# Sus scrofa RMC1 Regulator of MON1-CCZ1

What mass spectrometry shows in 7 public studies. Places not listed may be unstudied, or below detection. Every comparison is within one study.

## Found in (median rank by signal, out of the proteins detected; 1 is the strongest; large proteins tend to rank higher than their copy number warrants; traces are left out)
oocytes — rank 310 of 1700 (1 study)
caudate nucleus — rank 2700 of 5100 (1 study)
lung — rank 3600 of 6100 (1 study)
pancreas — rank 4200 of 6900 (1 study)
pituitary gland — rank 4400 of 6400 (1 study)
pancreatic ductal organoids — rank 5100 of 8300 (1 study)

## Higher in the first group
6 months vs 0 months old, small-body Lijiang pigs, in longissimus dorsi muscle of small-body Lijiang pigs: 1.7-fold (n=3)